gltD (Glutamate synthase, small subunit), Staphylococcus aureus

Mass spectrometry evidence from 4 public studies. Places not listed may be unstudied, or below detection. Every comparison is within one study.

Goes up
- crizotinib (0.5x MIC, 1 h) vs untreated [S. aureus Newman cultured in TSB]: 3-fold (n=3)
- cefazolin (16 µg/mL) vs untreated [Staphylococcus aureus USA300 JE2 cultures in BHI broth]: 16-fold (n=3)

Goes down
- 500 µM 2,2-dipyridyl (6 h) vs untreated [Staphylococcus aureus USA300 LAC wild-type cells grown in TSB]: quantified only in untreated (n=3)
- 16 h vs 3 h of growth [cells of Staphylococcus aureus USA300 LAC grown in TSB]: 3.4-fold (n=4)